**HexCer 38:1;O2**

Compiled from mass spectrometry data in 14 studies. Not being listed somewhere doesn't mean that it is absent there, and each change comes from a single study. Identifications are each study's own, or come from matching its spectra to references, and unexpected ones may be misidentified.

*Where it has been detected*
- liver (Mus musculus): 2 studies
- HEK293 cells (Homo sapiens): 1 study
- 22Rv1 cells (Homo sapiens): 1 study
- MIA PaCa-2 cells (Homo sapiens): 1 study
- frontal cortex (Homo sapiens): 1 study
- brain (Mus musculus): 1 study
- brown adipose tissue (Mus musculus): 1 study
- ear skin (Mus musculus): 1 study
- skeletal muscle (Mus musculus): 1 study
- retina (Mus musculus): 1 study
- adipose tissue (Mus musculus): 1 study
- mPDAC1 cells (Mus musculus): 1 study
- pancreatic cancer cells (Mus musculus): 1 study
- cerebral cortex (Mus musculus): 1 study
- feces (Mus musculus): 1 study
- blood serum (Rattus norvegicus): 1 study
- hippocampus (Rattus norvegicus): 1 study
- lung (Rattus norvegicus): 1 study
- optic tectum (Xenopus laevis): 1 study

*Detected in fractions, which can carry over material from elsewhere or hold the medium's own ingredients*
- frontal cortex, extracellular vesicles (Homo sapiens): 1 study
- skeletal muscle, mitochondria (Mus musculus): 1 study

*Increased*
- feces of adult C57BL/6 mice | specific-pathogen-free microbiota vs germ-free | 3.3-fold (n=6)
- mouse mPDAC1 pancreatic cancer cells cultured in TIFM (tumor interstitial fluid medium) | tung oil-BSA vs fatty acid-free BSA, cells in TIFM | 1.6-fold (n=3)
- KrasG12D; Trp53-null mouse pancreatic ductal adenocarcinoma cells (mPDAC1) cultured in RPMI-1640 | lipid-depleted vs lipid-replete serum, in RPMI | 9-fold (n=3)
- KrasG12D; Trp53-null mouse pancreatic ductal adenocarcinoma cells (mPDAC1) cultured in TIFM supplemented with 1.149 mM arginine vs KrasG12D; Trp53-null mouse pancreatic ductal adenocarcinoma cells (mPDAC1) cultured in TIFM | arginine supplementation (1.149 mM) vs none, in TIFM with lipid-replete serum | 1.9-fold (n=3)